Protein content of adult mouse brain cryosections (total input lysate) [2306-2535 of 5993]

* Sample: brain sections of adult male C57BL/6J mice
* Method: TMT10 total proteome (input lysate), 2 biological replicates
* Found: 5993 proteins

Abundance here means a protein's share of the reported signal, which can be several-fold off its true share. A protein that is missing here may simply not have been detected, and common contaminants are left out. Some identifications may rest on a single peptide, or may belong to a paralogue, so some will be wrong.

| rank | gene | name | amount (ppm) |
| --- | --- | --- | --- |
| 2306 | Ik | Protein Red | 84 |
| 2307 | Cbr4 | 3-oxoacyl-[acyl-carrier-protein] reductase | 84 |
| 2308 | Cast | Calpastatin | 84 |
| 2309 | Rps12 | Small ribosomal subunit protein eS12 | 84 |
| 2310 | Gipc1 | PDZ domain-containing protein GIPC1 | 84 |
| 2311 | Nup214 | Nuclear pore complex protein Nup214 | 84 |
| 2312 | Slc39a12 | Zinc transporter ZIP12 | 84 |
| 2313 | Epb42 | Protein 4.2 | 84 |
| 2314 | Pls1 | Plastin-1 | 84 |
| 2315 | Anxa13 | Annexin A13 | 84 |
| 2316 | Hist2h2aa1 | Histone H2A | 83 |
| 2317 | Ssrp1 | FACT complex subunit SSRP1 | 83 |
| 2318 | Pank4 | 4'-phosphopantetheine phosphatase | 83 |
| 2319 | Micu3 | Calcium uptake protein 3, mitochondrial | 83 |
| 2320 | Gckr | Glucokinase regulatory protein | 83 |
| 2321 | Fmnl1 | Formin-like 1, isoform CRA_c | 83 |
| 2322 | Clpb | Caseinolytic peptidase B protein homolog | 83 |
| 2323 | Rab4b | RAB4B, member RAS oncogene family | 83 |
| 2324 | Atp6ap1 | ATPase, H+ transporting, lysosomal accessory protein | 83 |
| 2325 | Rap2a | Ras-related protein Rap-2a | 83 |
| 2326 | Arglu1 | Arginine and glutamate-rich protein 1 | 83 |
| 2327 | Kcna1 | Potassium voltage-gated channel subfamily A member 1 | 83 |
| 2328 | Cope | Coatomer subunit epsilon | 83 |
| 2329 | Erp29 | Endoplasmic reticulum resident protein 29 | 83 |
| 2330 | Anks1b | Ankyrin repeat and sterile alpha motif domain-containing protein 1B | 83 |
| 2331 | Hnrnph2 | Heterogeneous nuclear ribonucleoprotein H2 | 83 |
| 2332 | Eif3j1 | Eukaryotic translation initiation factor 3 subunit J-A | 83 |
| 2333 | Fbl | rRNA 2'-O-methyltransferase fibrillarin | 83 |
| 2334 | Bod1l | Biorientation of chromosomes in cell division protein 1-like 1 | 82 |
| 2335 | Usp4 | Ubiquitin carboxyl-terminal hydrolase 4 | 82 |
| 2336 | Prosc | Proline synthase co-transcribed bacterial homolog protein | 82 |
| 2337 | Dnajc3 | DnaJ (Hsp40) homolog, subfamily C, member 3 | 82 |
| 2338 | Rab5a | Ras-related protein Rab-5A | 82 |
| 2339 | Zfp326 | DBIRD complex subunit ZNF326 | 82 |
| 2340 | Ndufa8 | NADH dehydrogenase [ubiquinone] 1 alpha subcomplex subunit 8 | 82 |
| 2341 | Galnt2 | Polypeptide N-acetylgalactosaminyltransferase 2 | 82 |
| 2342 | Cox7b | Cytochrome c oxidase subunit 7B, mitochondrial | 82 |
| 2343 | Tpd52l2 | Tumor protein D54 | 82 |
| 2344 | Dennd10 | DENN domain-containing protein 10 | 82 |
| 2345 | Tmcc2 | Transmembrane and coiled-coil domains protein 2 | 82 |
| 2346 | Twf2 | Twinfilin-2 | 82 |
| 2347 | Spred1 | Sprouty-related, EVH1 domain-containing protein 1 | 82 |
| 2348 | Lingo1 | Leucine-rich repeat and immunoglobulin-like domain-containing nogo receptor-interacting protein 1 | 82 |
| 2349 | Des | Desmin | 82 |
| 2350 | Gltp | Glycolipid transfer protein | 82 |
| 2351 | Hexb | Beta-hexosaminidase subunit beta | 82 |
| 2352 | Acy1 | Aminoacylase-1 | 82 |
| 2353 | Hspa12b | Heat shock 70 kDa protein 12B | 81 |
| 2354 | Dync1i2 | Cytoplasmic dynein 1 intermediate chain 2 | 81 |
| 2355 | Adrm1b | Proteasomal ubiquitin receptor ADRM1 | 81 |
| 2356 | Rhob | Rho-related GTP-binding protein RhoB | 81 |
| 2357 | Sec24b | Protein Sec24b | 81 |
| 2358 | Elavl4 | ELAV-like protein 4 | 81 |
| 2359 | Slc6a5 | Transporter | 81 |
| 2360 | Rps5 | Small ribosomal subunit protein uS7 | 81 |
| 2361 | Arhgap26 | Rho GTPase-activating protein 26 | 81 |
| 2362 | Egfr | Epidermal growth factor receptor | 81 |
| 2363 | Aimp2 | Aminoacyl tRNA synthase complex-interacting multifunctional protein 2 | 81 |
| 2364 | Apoa4 | Apolipoprotein A-IV | 81 |
| 2365 | Lancl1 | LanC-like protein 1 | 81 |
| 2366 | Actr10 | Actin-related protein 10 | 81 |
| 2367 | Yes1 | Tyrosine-protein kinase Yes | 81 |
| 2368 | Ehd4 | EH domain-containing protein 4 | 81 |
| 2369 | Oxsr1 | Serine/threonine-protein kinase OSR1 | 81 |
| 2370 | Csn2 | Beta-casein | 80 |
| 2371 | Dlgap1 | Disks large-associated protein 1 | 80 |
| 2372 | Lrpap1 | Alpha-2-macroglobulin receptor-associated protein | 80 |
| 2373 | Nbas | Protein Nbas | 80 |
| 2374 | Rgs7 | Regulator of G-protein-signaling 7 | 80 |
| 2375 | Arvcf | Splicing regulator ARVCF | 80 |
| 2376 | Plcd1 | 1-phosphatidylinositol 4,5-bisphosphate phosphodiesterase delta-1 | 80 |
| 2377 | Lyn | Tyrosine-protein kinase Lyn | 80 |
| 2378 | Hdac2 | Histone deacetylase | 80 |
| 2379 | Ubxn4 | UBX domain containing 2, isoform CRA_a | 80 |
| 2380 | Tp53bp1 | TP53-binding protein 1 | 80 |
| 2381 | Sqor | Sulfide:quinone oxidoreductase, mitochondrial | 80 |
| 2382 | Stx7 | Syntaxin-7 | 80 |
| 2383 | Ublcp1 | Ubiquitin-like domain-containing CTD phosphatase 1 | 80 |
| 2384 | Nmral1 | NmrA-like family domain-containing protein 1 | 80 |
| 2385 | Phactr1 | Phosphatase and actin regulator 1 | 80 |
| 2386 | Fggy | FGGY carbohydrate kinase domain-containing protein | 80 |
| 2387 | Ndufa5 | NADH dehydrogenase [ubiquinone] 1 alpha subcomplex subunit 5 | 80 |
| 2388 | Plppr4 | Phospholipid phosphatase-related protein type 4 | 80 |
| 2389 | Zfp28 | Zinc finger protein 28 | 80 |
| 2390 | Hibadh | 3-hydroxyisobutyrate dehydrogenase, mitochondrial | 79 |
| 2391 | Retsat | All-trans-retinol 13,14-reductase | 79 |
| 2392 | Tbk1 | Serine/threonine-protein kinase TBK1 | 79 |
| 2393 | Dag1 | Dystroglycan | 79 |
| 2394 | Dennd5b | DENN domain-containing protein 5B | 79 |
| 2395 | Hectd3 | E3 ubiquitin-protein ligase HECTD3 | 79 |
| 2396 | Cops3 | COP9 signalosome complex subunit 3 | 79 |
| 2397 | Vps36 | Vacuolar protein sorting 36 (Yeast) | 79 |
| 2398 | Strn4 | Striatin-4 | 79 |
| 2399 | Adrbk1 | Protein-serine/threonine kinase | 79 |
| 2400 | Thoc2 | THO complex subunit 2 | 79 |
| 2401 | Hook3 | Protein Hook homolog 3 | 79 |
| 2402 | Plcxd3 | Phosphatidylinositol-specific phospholipase C, X domain containing 3 | 78 |
| 2403 | Scpep1 | Retinoid-inducible serine carboxypeptidase | 78 |
| 2404 | Rnf14 | E3 ubiquitin-protein ligase RNF14 | 78 |
| 2405 | Plrg1 | Pleiotropic regulator 1 | 78 |
| 2406 | Nck1 | SH2/SH3 adapter protein Nck1 | 78 |
| 2407 | Cntnap4 | Contactin-associated protein-like 4 | 78 |
| 2408 | Ebna1bp2 | Probable rRNA-processing protein EBP2 | 78 |
| 2409 | Srsf11 | Protein Srsf11 | 78 |
| 2410 | Prrt1 | Proline-rich transmembrane protein 1 | 78 |
| 2411 | Rpl27a | Large ribosomal subunit protein uL15 | 78 |
| 2412 | Mycbp2 | E3 ubiquitin-protein ligase MYCBP2 | 78 |
| 2413 | Endod1 | Endonuclease domain-containing 1 protein | 78 |
| 2414 | D3YX79 | Proteasome subunit alpha type | 78 |
| 2415 | Fxr1 | Fragile X mental retardation syndrome-related protein 1 | 78 |
| 2416 | Phpt1 | 14 kDa phosphohistidine phosphatase | 78 |
| 2417 | Zmpste24 | CAAX prenyl protease 1 homolog | 78 |
| 2418 | Samd9l | Sterile alpha motif domain-containing protein 9-like | 78 |
| 2419 | Pecam1 | Platelet endothelial cell adhesion molecule | 78 |
| 2420 | Rad23b | UV excision repair protein RAD23 homolog B | 77 |
| 2421 | Cfh | Complement factor H | 77 |
| 2422 | Elavl2 | ELAV-like protein | 77 |
| 2423 | Itga3 | Integrin alpha-3 | 77 |
| 2424 | Ndufb10 | NADH dehydrogenase [ubiquinone] 1 beta subcomplex subunit 10 | 77 |
| 2425 | Romo1 | Reactive oxygen species modulator 1 | 77 |
| 2426 | Dym | Dymeclin | 77 |
| 2427 | Evc | Ellis-van Creveld syndrome protein homolog | 77 |
| 2428 | Ctage5 | cTAGE family member 5 | 77 |
| 2429 | Usp39 | Ubiquitin carboxyl-terminal hydrolase 39 | 77 |
| 2430 | Akr1c14 | 3-alpha-hydroxysteroid dehydrogenase type 1 | 77 |
| 2431 | Cnksr2 | Connector enhancer of kinase suppressor of ras 2 | 77 |
| 2432 | Smchd1 | Structural maintenance of chromosomes flexible hinge domain-containing protein 1 | 77 |
| 2433 | Magi1 | Membrane-associated guanylate kinase, WW and PDZ domain-containing protein 1 | 77 |
| 2434 | Rhoa | Ras family member A | 77 |
| 2435 | Gpalpp1 | GPALPP motifs-containing protein 1 | 77 |
| 2436 | Stk24 | Mammalian sterile twenty 3 kinase | 77 |
| 2437 | Arhgap12 | Rho GTPase-activating protein 12 | 77 |
| 2438 | Cltb | Clathrin light chain B | 77 |
| 2439 | Spcs2 | Signal peptidase complex subunit 2 | 77 |
| 2440 | Fhl1 | Four and a half LIM domains protein 1 | 77 |
| 2441 | Vps16 | Vacuolar protein sorting 16 (Yeast) | 77 |
| 2442 | Galk2 | N-acetylgalactosamine kinase | 77 |
| 2443 | Lifr | Leukemia inhibitory factor receptor | 77 |
| 2444 | Cfap47 | Cilia and flagella-associated protein 47 | 77 |
| 2445 | Abcc4 | ATP-binding cassette sub-family C member 4 | 76 |
| 2446 | Stx16 | Syntaxin-16 | 76 |
| 2447 | Prodh2 | Hydroxyproline dehydrogenase | 76 |
| 2448 | Rps6ka1 | Ribosomal protein S6 kinase | 76 |
| 2449 | Cryzl1 | Quinone oxidoreductase-like protein 1 | 76 |
| 2450 | Begain | Brain-enriched guanylate kinase-associated protein | 76 |
| 2451 | Mrps31 | Small ribosomal subunit protein mS31 | 76 |
| 2452 | Psme4 | Proteasome activator complex subunit 4 | 76 |
| 2453 | Rida | 2-iminobutanoate/2-iminopropanoate deaminase | 76 |
| 2454 | Smg1 | Serine/threonine-protein kinase SMG1 | 76 |
| 2455 | Ptpn5 | Tyrosine-protein phosphatase non-receptor type 5 | 76 |
| 2456 | Arhgdib | Rho GDP-dissociation inhibitor 2 | 76 |
| 2457 | Fam177a1 | Protein FAM177A1 | 76 |
| 2458 | Mapre1 | Microtubule-associated protein RP/EB family member 1 | 76 |
| 2459 | Camk1 | Calcium/calmodulin-dependent protein kinase I | 76 |
| 2460 | Gnpda1 | Glucosamine-6-phosphate deaminase 1 | 76 |
| 2461 | Rcc2 | Protein RCC2 | 76 |
| 2462 | Aars2 | Alanine--tRNA ligase, mitochondrial | 76 |
| 2463 | Map2k4 | Dual specificity mitogen-activated protein kinase kinase 4 | 76 |
| 2464 | Mgll | Monoglyceride lipase | 75 |
| 2465 | Ptk7 | Inactive tyrosine-protein kinase 7 | 75 |
| 2466 | Kidins220 | Protein Kidins220 | 75 |
| 2467 | Slc7a5 | Large neutral amino acids transporter small subunit 1 | 75 |
| 2468 | Lpcat3 | Lysophospholipid acyltransferase 5 | 75 |
| 2469 | Ces1c | Carboxylesterase 1C | 75 |
| 2470 | Ctr9 | RNA polymerase-associated protein CTR9 homolog | 75 |
| 2471 | Rab5b | RAB5B, member RAS oncogene family | 75 |
| 2472 | Eloa | Elongin-A | 75 |
| 2473 | Cops6 | COP9 signalosome complex subunit 6 | 75 |
| 2474 | Spg7 | Paraplegin | 75 |
| 2475 | Pck2 | Phosphoenolpyruvate carboxykinase | 75 |
| 2476 | Gpcpd1 | Glycerophosphocholine phosphodiesterase GPCPD1 | 75 |
| 2477 | Srsf6 | Serine/arginine-rich splicing factor 6 | 75 |
| 2478 | Fkbp5 | FK506 binding protein 5 | 74 |
| 2479 | Cpt1b | Carnitine O-palmitoyltransferase 1, muscle isoform | 74 |
| 2480 | Mocs3 | Adenylyltransferase and sulfurtransferase MOCS3 | 74 |
| 2481 | Susd2 | Sushi domain-containing protein 2 | 74 |
| 2482 | Tor1aip1 | Torsin-1A-interacting protein 1 | 74 |
| 2483 | Heatr5b | HEAT repeat-containing protein 5B | 74 |
| 2484 | Erc1 | ELKS/Rab6-interacting/CAST family member 1 | 74 |
| 2485 | Ddit4l | DNA damage-inducible transcript 4-like protein | 74 |
| 2486 | Ube2h | Ubiquitin-conjugating enzyme E2 H | 73 |
| 2487 | Ccdc47 | PAT complex subunit CCDC47 | 73 |
| 2488 | Vamp1 | Vesicle-associated membrane protein 1 | 73 |
| 2489 | Tapt1 | Transmembrane anterior posterior transformation protein 1 | 73 |
| 2490 | Zyg11b | Protein zyg-11 homolog B | 73 |
| 2491 | Rhot1 | Mitochondrial Rho GTPase 1 | 73 |
| 2492 | Pnma8b | PNMA family member 8B | 73 |
| 2493 | Tpp1 | Tripeptidyl-peptidase 1 | 73 |
| 2494 | Dctn6 | Dynactin 6, isoform CRA_b | 73 |
| 2495 | Dlgap3 | Disks large-associated protein 3 | 73 |
| 2496 | Mtif2 | Translation initiation factor IF-2, mitochondrial | 73 |
| 2497 | Ccdc93 | Coiled-coil domain-containing protein 93 | 73 |
| 2498 | Abhd11 | Abhydrolase domain containing 11, isoform CRA_b | 73 |
| 2499 | Eci2 | Enoyl-CoA delta isomerase 2, mitochondrial | 73 |
| 2500 | Mrc1 | Macrophage mannose receptor 1 | 73 |
| 2501 | Tnpo2 | Transportin-2 | 73 |
| 2502 | Anxa4 | Annexin A4 | 72 |
| 2503 | Pcbp1 | Poly(rC)-binding protein 1 | 72 |
| 2504 | Eipr1 | EARP and GARP complex-interacting protein 1 | 72 |
| 2505 | Ptpn6 | Tyrosine-protein phosphatase non-receptor type 6 | 72 |
| 2506 | Sestd1 | SEC14 domain and spectrin repeat-containing protein 1 | 72 |
| 2507 | Dad1 | Dolichyl-diphosphooligosaccharide--protein glycosyltransferase subunit DAD1 | 72 |
| 2508 | Kyat1 | Ccbl1 protein | 72 |
| 2509 | Adpgk | ADP-dependent glucokinase | 72 |
| 2510 | Acacb | Acetyl-CoA carboxylase 2 | 72 |
| 2511 | Asap2 | Arf-GAP with SH3 domain, ANK repeat and PH domain-containing protein 2 | 72 |
| 2512 | Cdk11b | Cyclin-dependent kinase 11B | 72 |
| 2513 | Nqo2 | Ribosyldihydronicotinamide dehydrogenase [quinone] | 72 |
| 2514 | Spock2 | Testican-2 | 72 |
| 2515 | Fdxr | NADPH:adrenodoxin oxidoreductase, mitochondrial | 72 |
| 2516 | Fam169a | Soluble lamin-associated protein of 75 kDa | 72 |
| 2517 | Pla2g7 | Platelet-activating factor acetylhydrolase | 72 |
| 2518 | Apod | Apolipoprotein D | 72 |
| 2519 | Mblac2 | Acyl-coenzyme A thioesterase MBLAC2 | 72 |
| 2520 | Ddi2 | Protein DDI1 homolog 2 | 72 |
| 2521 | Bmpr2 | Bone morphogenetic protein receptor type-2 | 72 |
| 2522 | Inpp5b | Type II inositol 1,4,5-trisphosphate 5-phosphatase | 72 |
| 2523 | Naca | Nascent polypeptide-associated complex subunit alpha, muscle-specific form | 72 |
| 2524 | Ilkap | Integrin-linked kinase-associated serine/threonine phosphatase 2C | 72 |
| 2525 | Ppp6r2 | SAPS domain family, member 2, isoform CRA_a | 71 |
| 2526 | Ppp1r21 | Protein phosphatase 1 regulatory subunit 21 | 71 |
| 2527 | Ddhd1 | Phospholipase DDHD1 | 71 |
| 2528 | Zswim8 | Zinc finger SWIM domain-containing protein 8 | 71 |
| 2529 | Hsd17b11 | Estradiol 17-beta-dehydrogenase 11 | 71 |
| 2530 | Preb | Prolactin regulatory element binding, isoform CRA_c | 71 |
| 2531 | Tppp3 | Tubulin polymerization-promoting protein family member 3 | 71 |
| 2532 | Sdc4 | Syndecan-4 | 71 |
| 2533 | Cdc16 | CDC16 cell division cycle 16 homolog (S. cerevisiae), isoform CRA_e | 71 |
| 2534 | Psmb3 | Proteasome subunit beta type | 71 |
| 2535 | Tiprl | TIP41-like protein | 71 |